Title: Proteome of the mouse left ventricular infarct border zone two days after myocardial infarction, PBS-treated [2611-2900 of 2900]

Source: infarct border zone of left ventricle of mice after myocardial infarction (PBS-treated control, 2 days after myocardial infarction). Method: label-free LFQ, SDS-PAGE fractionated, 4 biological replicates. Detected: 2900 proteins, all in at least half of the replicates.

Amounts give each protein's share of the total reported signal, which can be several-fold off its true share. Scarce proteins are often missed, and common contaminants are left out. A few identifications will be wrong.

symbol	name	abundance (ppm)
Sparcl1	SPARC-like protein 1	0.69
Ipo4	Importin-4	0.69
Trim63	E3 ubiquitin-protein ligase TRIM63	0.69
Gid8	Glucose-induced degradation protein 8 homolog	0.69
Trak1	Trafficking kinesin-binding protein 1	0.68
Ifi35	Interferon-induced 35 kDa protein homolog	0.68
Atp6v0c	V-type proton ATPase 16 kDa proteolipid subunit c	0.68
Lrrc57	Leucine-rich repeat-containing protein 57	0.68
Nes	Nestin	0.67
Pex16	Peroxisomal membrane protein PEX16	0.67
Cul2	Cullin-2	0.67
Eif2b5	Translation initiation factor eIF2B subunit epsilon	0.67
Sephs2	Selenide, water dikinase 2	0.66
Ldah	Lipid droplet-associated hydrolase	0.66
Rpl36	Large ribosomal subunit protein eL36	0.66
Slc4a3	Anion exchange protein 3	0.66
Fbln1	Fibulin-1	0.66
Myl4	Myosin light chain 4	0.66
Stt3a	Dolichyl-diphosphooligosaccharide--protein glycosyltransferase subunit STT3A	0.65
Ppm1k	Protein phosphatase Mn(2+)-dependent 1K	0.65
Hm13	Signal peptide peptidase	0.65
Insr	Insulin receptor	0.65
Atp6v1h	V-type proton ATPase subunit H	0.65
Actr10	Actin-related protein 10	0.64
Vps13c	Intermembrane lipid transfer protein VPS13C	0.64
Myl12a	Myosin, light chain 12A, regulatory, non-sarcomeric	0.64
Enpp3	Ectonucleotide pyrophosphatase/phosphodiesterase family member 3	0.64
Sec61g	Protein transport protein Sec61 subunit gamma	0.63
Bsdc1	BSD domain-containing protein 1	0.63
Stat1	Signal transducer and activator of transcription 1	0.63
Xpnpep3	Xaa-Pro aminopeptidase 3	0.63
Snf8	Vacuolar-sorting protein SNF8	0.62
Bzw1	eIF5-mimic protein 2	0.62
Apod	Apolipoprotein D	0.62
Dnajb2	DnaJ homolog subfamily B member 2	0.62
Bag5	BAG family molecular chaperone regulator 5	0.61
Atp2b4	Plasma membrane calcium-transporting ATPase 4	0.61
Spart	Spartin	0.61
Hspa2	Heat shock-related 70 kDa protein 2	0.61
Mcrip2	MAPK regulated corepressor interacting protein 2	0.61
Tbc1d4	TBC1 domain family member 4	0.61
Dnah2	Dynein axonemal heavy chain 2	0.61
Mocs2	Molybdopterin synthase sulfur carrier subunit	0.61
Polr2b	DNA-directed RNA polymerase II subunit RPB2	0.6
Flii	Protein flightless-1 homolog	0.6
Mob1a/Mob1b	MOB kinase activator 1A	0.6
Pigs	GPI-anchor transamidase component PIGS	0.6
Lrrfip2	Leucine-rich repeat flightless-interacting protein 2	0.6
Ankrd24	Ankyrin repeat domain-containing protein 24	0.6
L3hypdh	Trans-L-3-hydroxyproline dehydratase	0.59
Myh10	Myosin-10	0.59
Ubr3	E3 ubiquitin-protein ligase UBR3	0.59
Zc3h15	Zinc finger CCCH domain-containing protein 15	0.58
Srm	Spermidine synthase	0.58
Pkia	cAMP-dependent protein kinase inhibitor alpha	0.57
Emc4	ER membrane protein complex subunit 4	0.57
Rprd1b	Regulation of nuclear pre-mRNA domain-containing protein 1B	0.57
Pafah1b3	Platelet-activating factor acetylhydrolase IB subunit alpha1	0.57
P01645	Ig kappa chain V-V region HP 93G7	0.57
Setd7	Histone-lysine N-methyltransferase SETD7	0.56
Oard1	ADP-ribose glycohydrolase OARD1	0.56
Tm9sf3	Transmembrane 9 superfamily member 3	0.56
Tnpo3	Transportin-3	0.56
Twf1	Twinfilin-1	0.56
Bloc1s1	Biogenesis of lysosome-related organelles complex 1 subunit 1	0.55
Mybbp1a	Myb-binding protein 1A	0.55
Egln1	Egl nine homolog 1	0.55
Lrrc1	Leucine-rich repeat-containing protein 1	0.55
Nup155	Nuclear pore complex protein Nup155	0.55
Golph3	Golgi phosphoprotein 3	0.55
Tubg2/Tubg1	Tubulin gamma-2 chain	0.55
Tamm41	Phosphatidate cytidylyltransferase, mitochondrial	0.54
Itgb5	Integrin beta-5	0.54
Ergic1	Endoplasmic reticulum-Golgi intermediate compartment protein 1	0.54
Tmem201	Transmembrane protein 201	0.53
Arvcf	Splicing regulator ARVCF	0.53
Psmg3	Proteasome assembly chaperone 3	0.53
Hacd3	Very-long-chain (3R)-3-hydroxyacyl-CoA dehydratase 3	0.53
Uck2	Uridine-cytidine kinase 2	0.53
Lrrcc1	Leucine-rich repeat and coiled-coil domain-containing protein 1	0.53
Bst2	Bone marrow stromal antigen 2	0.53
F13b	Coagulation factor XIII B chain	0.53
Thnsl2	Threonine synthase-like 2	0.53
Spag7	Sperm-associated antigen 7	0.53
Celf2	CUGBP Elav-like family member 2	0.52
Xpo4	Exportin-4	0.52
Csde1	Cold shock domain-containing protein E1	0.52
Spryd7	SPRY domain-containing protein 7	0.52
Ccdc22	Coiled-coil domain-containing protein 22	0.52
Kif1c	Kinesin-like protein KIF1C	0.51
Mpo	Myeloperoxidase	0.51
Chmp5	Charged multivesicular body protein 5	0.51
Adcy6	Adenylate cyclase type 6	0.51
Slc12a4	Solute carrier family 12 member 4	0.5
Rcn1	Reticulocalbin-1	0.5
Map2k3	Dual specificity mitogen-activated protein kinase kinase 3	0.5
Fhod3	FH1/FH2 domain-containing protein 3	0.5
Thumpd1	THUMP domain-containing protein 1	0.5
Slc25a34	Solute carrier family 25 member 34	0.49
Adgrf5	Adhesion G protein-coupled receptor F5	0.49
Dpm1	Dolichol-phosphate mannosyltransferase subunit 1	0.49
Eef1akmt1	EEF1A lysine methyltransferase 1	0.49
Pir	Pirin	0.49
Nars2	Asparaginyl-tRNA synthetase	0.48
Oga	Protein O-GlcNAcase	0.48
Tnks1bp1	182 kDa tankyrase-1-binding protein	0.48
Impa2	Inositol monophosphatase 2	0.48
Eif4e3	Eukaryotic translation initiation factor 4E type 3	0.47
Plcd3	1-phosphatidylinositol 4,5-bisphosphate phosphodiesterase delta-3	0.47
Tppp	Tubulin polymerization-promoting protein	0.46
Snrnp200	U5 small nuclear ribonucleoprotein 200 kDa helicase	0.46
Cox7b	Cytochrome c oxidase subunit 7B, mitochondrial	0.45
Tdrd6	Tudor domain-containing protein 6	0.45
Dhps	Deoxyhypusine synthase	0.45
Ctsl	Procathepsin L	0.45
Polr2j	DNA-directed RNA polymerase II subunit RPB11	0.45
Hsbp1	Heat shock factor-binding protein 1	0.44
Ppp1r14b	Protein phosphatase 1 regulatory subunit 14B	0.44
Plcb3	1-phosphatidylinositol 4,5-bisphosphate phosphodiesterase beta-3	0.43
Pde6d	Retinal rod rhodopsin-sensitive cGMP 3',5'-cyclic phosphodiesterase subunit delta	0.43
Gnao1	Guanine nucleotide-binding protein G(o) subunit alpha	0.43
Bub3	Mitotic checkpoint protein BUB3	0.43
Smpdl3a	Cyclic GMP-AMP phosphodiesterase SMPDL3A	0.43
Nudcd3	NudC domain-containing protein 3	0.42
Dmac2	Distal membrane-arm assembly complex protein 2	0.42
Mtg1	Mitochondrial ribosome-associated GTPase 1	0.42
Glipr2	Golgi-associated plant pathogenesis-related protein 1	0.42
Ptgfrn	Prostaglandin F2 receptor negative regulator	0.42
Wdfy1	WD repeat and FYVE domain-containing protein 1	0.42
Spcs2	Signal peptidase complex subunit 2	0.42
Dcxr	L-xylulose reductase	0.41
Lxn	Latexin	0.41
Golga7	Golgin subfamily A member 7	0.41
Phkb	Phosphorylase b kinase regulatory subunit beta	0.41
Bcl2l1	Bcl-2-like protein 1	0.41
Dnaja1	DnaJ homolog subfamily A member 1	0.4
Gfus	GDP-L-fucose synthase	0.4
Slc25a29	Mitochondrial basic amino acids transporter	0.4
Aqp7	Aquaporin-7	0.4
Get4	Golgi to ER traffic protein 4 homolog	0.4
Niban1	Protein Niban 1	0.39
Stx17	Syntaxin-17	0.39
Senp8	Sentrin-specific protease 8	0.39
Ube2g1	Ubiquitin-conjugating enzyme E2 G1	0.39
Sf3a3	Splicing factor 3A subunit 3	0.39
Cdk5rap3	CDK5 regulatory subunit-associated protein 3	0.39
Plaat3	Phospholipase A and acyltransferase 3	0.39
Kpna1	Importin subunit alpha-5	0.39
Smc3	Structural maintenance of chromosomes protein 3	0.38
Yif1b	Protein YIF1B	0.38
Pnkp	Bifunctional polynucleotide phosphatase/kinase	0.38
Sf3b6	Splicing factor 3B subunit 6	0.38
Tbcd	Tubulin-specific chaperone D	0.38
Slc25a40	Mitochondrial glutathione transporter SLC25A40	0.38
Gabarapl2	Gamma-aminobutyric acid receptor-associated protein-like 2	0.37
Dynlt1	Dynein light chain Tctex-type 1	0.37
Malsu1	Mitochondrial assembly of ribosomal large subunit protein 1	0.36
Arln	Sarcoplasmic/endoplasmic reticulum calcium ATPase regulator ARLN	0.36
Usp7	Ubiquitin carboxyl-terminal hydrolase 7	0.35
Fbxo40	F-box only protein 40	0.35
Igkv8-27	Immunoglobulin kappa chain variable 8-27	0.35
Gfpt2/Gfpt1	Glutamine--fructose-6-phosphate aminotransferase [isomerizing] 2	0.35
Tpmt	Thiopurine S-methyltransferase	0.35
Gng10	Guanine nucleotide-binding protein G(I)/G(S)/G(O) subunit gamma-10	0.35
Fgf1	Fibroblast growth factor 1	0.34
Aip	AH receptor-interacting protein	0.34
Arfip1	Arfaptin-1	0.34
Dctn5	Dynactin subunit 5	0.34
Ahsp	Alpha-hemoglobin-stabilizing protein	0.34
Nudt5	ADP-sugar pyrophosphatase	0.34
Fcgrt	IgG receptor FcRn large subunit p51	0.34
Wdr77	Methylosome protein WDR77	0.34
Tafazzin	Tafazzin	0.34
Limd1	LIM domain-containing protein 1	0.34
Faf1	FAS-associated factor 1	0.33
Bet1	BET1 homolog	0.33
Commd10	COMM domain-containing protein 10	0.33
Ipo11	Importin-11	0.33
Pef1	Peflin	0.32
Pctp	Phosphatidylcholine transfer protein	0.32
Chmp7	Charged multivesicular body protein 7	0.32
Sfxn4	Sideroflexin-4	0.32
Gcat	2-amino-3-ketobutyrate coenzyme A ligase, mitochondrial	0.32
App	Amyloid-beta precursor protein	0.32
Ciao3	Cytosolic iron-sulfur assembly component 3	0.32
Prpf8	Pre-mRNA-processing-splicing factor 8	0.32
Igkv6-13	Immunoglobulin kappa variable 6-13	0.32
Acbd3	Golgi resident protein GCP60	0.32
Vti1a	Vesicle transport through interaction with t-SNAREs homolog 1A	0.31
Asl	Argininosuccinate lyase	0.31
Vps13a	Intermembrane lipid transfer protein VPS13A	0.31
Npl	N-acetylneuraminate lyase	0.31
Lyrm2	LYR motif-containing protein 2	0.31
Pcp4l1	Purkinje cell protein 4-like protein 1	0.3
Cyp27a1	Sterol 26-hydroxylase, mitochondrial	0.3
Chmp6	Charged multivesicular body protein 6	0.3
Mapk8ip3	C-Jun-amino-terminal kinase-interacting protein 3	0.29
Fkbp5	Peptidyl-prolyl cis-trans isomerase FKBP5	0.29
Commd7	COMM domain-containing protein 7	0.28
Eif2b2	Translation initiation factor eIF2B subunit beta	0.28
Usp19	Ubiquitin carboxyl-terminal hydrolase 19	0.28
Ccar2	Cell cycle and apoptosis regulator protein 2	0.27
Sra1	Steroid receptor RNA activator 1	0.27
Mtrex	Exosome RNA helicase MTR4	0.27
Vac14	Protein VAC14 homolog	0.27
Use1	Vesicle transport protein USE1	0.27
Ube4a	Ubiquitin conjugation factor E4 A	0.26
Kank2	KN motif and ankyrin repeat domain-containing protein 2	0.26
Tgoln1/Tgoln2	Trans-Golgi network integral membrane protein 1	0.26
Lsp1	Lymphocyte-specific protein 1	0.26
Pcna	Proliferating cell nuclear antigen	0.25
Klc1	Kinesin light chain 1	0.25
Abcf2	ATP-binding cassette sub-family F member 2	0.25
Epm2aip1	EPM2A-interacting protein 1	0.25
Drg1	Developmentally-regulated GTP-binding protein 1	0.25
Trappc5	Trafficking protein particle complex subunit 5	0.25
Heatr3	HEAT repeat-containing protein 3	0.25
Ppp2r5c	Serine/threonine-protein phosphatase 2A 56 kDa regulatory subunit gamma isoform	0.24
Chmp2a	Charged multivesicular body protein 2a	0.24
Abcf3	ATP-binding cassette sub-family F member 3	0.24
Arhgap18	Rho GTPase-activating protein 18	0.24
Pdap1	28 kDa heat- and acid-stable phosphoprotein	0.24
Tmem259	Membralin	0.24
Ypel5	Protein yippee-like 5	0.24
Dusp28	Dual specificity phosphatase 28	0.23
Acot11	Acyl-coenzyme A thioesterase 11	0.23
Drg2	Developmentally-regulated GTP-binding protein 2	0.23
Txlna	Alpha-taxilin	0.23
Ccdc124	Coiled-coil domain-containing protein 124	0.23
Sec61a2	Protein transport protein Sec61 subunit alpha isoform 2	0.22
Clta	Clathrin light chain A	0.22
Cd9	CD9 antigen	0.22
Tsr2	Pre-rRNA-processing protein TSR2 homolog	0.22
Psmg2	Proteasome assembly chaperone 2	0.22
Mgst1	Microsomal glutathione S-transferase 1	0.22
Fhit	Bis(5'-adenosyl)-triphosphatase	0.22
Gatd1	Glutamine amidotransferase-like class 1 domain-containing protein 1	0.22
Mtarc2	Mitochondrial amidoxime reducing component 2	0.22
Srsf3	Serine/arginine-rich splicing factor 3	0.21
Gabarapl1/Gabarap	Gamma-aminobutyric acid receptor-associated protein-like 1	0.21
Plekho2	Pleckstrin homology domain-containing family O member 2	0.21
Prkg1	cGMP-dependent protein kinase 1	0.21
Snx9	Sorting nexin-9	0.2
Gripap1	GRIP1-associated protein 1	0.19
Arl2	ADP-ribosylation factor-like protein 2	0.19
Emc3	ER membrane protein complex subunit 3	0.18
Tprkb	EKC/KEOPS complex subunit Tprkb	0.18
Pcnp	PEST proteolytic signal-containing nuclear protein	0.18
Bloc1s2	Biogenesis of lysosome-related organelles complex 1 subunit 2	0.18
Zpr1	Zinc finger protein ZPR1	0.17
Ranbp3	Ran-binding protein 3	0.17
Gp5	Platelet glycoprotein V	0.16
Camk2a	Calcium/calmodulin-dependent protein kinase type II subunit alpha	0.16
Ptpn23	Tyrosine-protein phosphatase non-receptor type 23	0.16
Acat2	Acetyl-CoA acetyltransferase, cytosolic	0.16
Preb	Guanine nucleotide-exchange factor SEC12	0.16
Elp1	Elongator complex protein 1	0.15
Bak1	Bcl-2 homologous antagonist/killer	0.15
Plbd2	Putative phospholipase B-like 2	0.15
Ncln	BOS complex subunit NCLN	0.15
Gosr1	Golgi SNAP receptor complex member 1	0.14
Tab1	TGF-beta-activated kinase 1 and MAP3K7-binding protein 1	0.14
Immp2l	Mitochondrial inner membrane protease subunit 2	0.14
Pdcl3	Phosducin-like protein 3	0.13
Cops7b	COP9 signalosome complex subunit 7b	0.13
Eef1e1	Eukaryotic translation elongation factor 1 epsilon-1	0.13
Prrc1	Protein PRRC1	0.13
Ndel1/Nde1	Nuclear distribution protein nudE-like 1	0.13
Tmem242	Transmembrane protein 242	0.12
Scfd2	Sec1 family domain-containing protein 2	0.12
Prpsap2	Phosphoribosyl pyrophosphate synthase-associated protein 2	0.12
Daam1	Disheveled-associated activator of morphogenesis 1	0.12
Fnbp1	Formin-binding protein 1	0.12
Cend1	Cell cycle exit and neuronal differentiation protein 1	0.11
Dph6	Diphthine--ammonia ligase	0.11
Tmem135	Transmembrane protein 135	0.11
Sult1a1	Sulfotransferase 1A1	0.11
Tor1b	Torsin-1B	0.11
Gbp5	Guanylate-binding protein 5	0.11
Selenos	Selenoprotein S	0.1
Pbdc1	Protein PBDC1	0.1
Naga	Alpha-N-acetylgalactosaminidase	0.099
Lipt2	Octanoyl-[acyl-carrier-protein]:protein N-octanoyltransferase LIPT2, mitochondrial	0.097
Smdt1	Essential MCU regulator, mitochondrial	0.088
Micu1	Calcium uptake protein 1, mitochondrial	0.081
Ttc7b	Tetratricopeptide repeat protein 7B	0.07
Csnk1a1	Casein kinase I isoform alpha	0.067
Marchf5	E3 ubiquitin-protein ligase MARCHF5	0.047
Smim12	Small integral membrane protein 12	0.046
S100a6	Protein S100-A6	0.023